**Dad1 – Dolichyl-diphosphooligosaccharide--protein glycosyltransferase subunit DAD1, Rattus norvegicus**

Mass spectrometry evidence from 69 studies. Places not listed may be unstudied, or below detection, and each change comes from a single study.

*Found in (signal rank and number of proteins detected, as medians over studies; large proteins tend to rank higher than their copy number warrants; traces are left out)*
prostate [rank 230 of 3900 (1 study)]
atrial cardiomyocytes [rank 600 of 4400 (1 study)]
C6 cells [rank 420 of 1300 (1 study)]
INS-1E cells [rank 960 of 6300 (2 studies, 950 to 980)]
NR8383 macrophages [rank 440 of 1300 (1 study)]
Sertoli cells [rank 870 of 4400 (1 study)]
spermatocytes [rank 890 of 4300 (1 study)]
bone marrow mesenchymal stromal cells [rank 1200 of 7300 (1 study)]
biotube graft [rank 550 of 1600 (1 study)]
spermatids [rank 910 of 4200 (1 study)]
cerebral cortex [rank 900 of 3900 (1 study)]
periodontal ligament [rank 370 of 600 (1 study)]
primary hepatocytes [rank 740 of 2200 (1 study)]
trigeminal ganglion [rank 1100 of 4800 (1 study)]
glomerulus [rank 1400 of 6200 (1 study)]
astrocytes [rank 1100 of 3700 (1 study)]
NR8383 cells [rank 1200 of 3700 (2 studies, 470 to 1800)]
kidney tubules [rank 1500 of 5900 (1 study)]
spinal cord [rank 1500 of 5500 (4 studies, 390 to 1700)]
lung [rank 1800 of 7600 (2 studies, 1100 to 2500)]
INS-1 832/13 cells [rank 1200 of 3200 (1 study)]
cardiac fibroblasts [rank 1200 of 2800 (1 study)]
submandibular gland [rank 1500 of 4700 (1 study)]
cardiomyocytes [rank 1300 of 3000 (3 studies, 830 to 1300)]
liver [rank 1300 of 3100 (12 studies, middle half 1100 to 1700)]
PC12 cells [rank 1400 of 3600 (1 study)]
colon [rank 1100 of 1800 (1 study)]
cortical neurons [rank 1600 of 3300 (2 studies, 700 to 2400)]
INS-1 cells [rank 1900 of 4600 (1 study)]
hippocampus [rank 2100 of 5600 (5 studies, 1300 to 4000)]
thymus [rank 1800 of 3800 (1 study)]
heart [rank 2200 of 5500 (2 studies, 1700 to 2700)]
heart primordium [rank 2600 of 7200 (1 study)]
RCS cells [rank 1800 of 3400 (1 study)]
kidney [rank 2700 of 7300 (3 studies, 2400 to 4700)]
left ventricle [rank 2400 of 5400 (1 study)]
testis [rank 1900 of 3100 (3 studies, 1300 to 2200)]
skeletal muscle [rank 2000 of 3400 (1 study)]
right atrium [rank 2600 of 5700 (1 study)]
cultured neuronal cells [rank 2700 of 6300 (1 study)]
heart left ventricle [rank 2200 of 3300 (4 studies, 1400 to 2300)]
medial amygdala [rank 2800 of 4500 (1 study)]
primitive heart tube [rank 3600 of 7100 (1 study)]
lateral septum [rank 2600 of 3800 (1 study)]
frontal cortex [rank 3500 of 6700 (1 study)]
left atrium [rank 3400 of 5600 (1 study)]
cerebellar white matter [rank 3200 of 4900 (1 study)]
brain [rank 3500 of 5800 (2 studies, 1900 to 5100)]
cerebellum molecular layer [rank 3400 of 5100 (1 study)]
right ventricle [rank 3700 of 5300 (1 study)]

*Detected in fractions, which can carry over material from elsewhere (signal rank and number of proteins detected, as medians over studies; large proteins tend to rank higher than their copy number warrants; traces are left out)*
INS-1E cells, membranes [rank 430 of 9300 (1 study)]
L6 myoblasts, membranes [rank 1000 of 6200 (1 study)]
INS-1E cells, nucleus [rank 1400 of 9300 (1 study)]
liver, microsomes [rank 1200 of 5400 (1 study)]

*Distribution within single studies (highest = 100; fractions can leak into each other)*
left ventricle 100, right atrium 81, left atrium 59, right ventricle 28
fractions of INS-1E cells: membranes 100, whole 39, nucleus 35

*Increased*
hypoxia-ischemia with placebo vs sham surgery, in right brain hemisphere of postnatal day 7 Wistar rat pups: 1.7× (n=12)
MCAO with 14 days reperfusion vs sham, in right cerebral cortex of adult rats: 1.7× (n=4)

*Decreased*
3 days of differentiation vs undifferentiated myoblasts, in membrane-enriched fraction of rat L6 myoblast cell line differentiated into myotubes: 1.5× (n=3)
7-day myotubes vs undifferentiated myoblasts, in membrane-enriched fraction of rat L6 myoblast cell line differentiated into myotubes: 2.6× (n=3)

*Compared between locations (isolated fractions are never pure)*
C6 glioma cells vs astrocytes, in Rattus norvegicus: 1.5× lower (n=11)
membrane fraction vs total lysate, in Rattus norvegicus INS-1E cells: 2× higher (n=3)
right atrium vs right ventricle, in heart tissue of rats: 2.9× higher (n=3)
leg muscle vs kidney, in Rattus norvegicus: 1.5× higher (n=4)
testis vs liver, both fresh frozen, in Rattus norvegicus: 2.1× lower (n=4)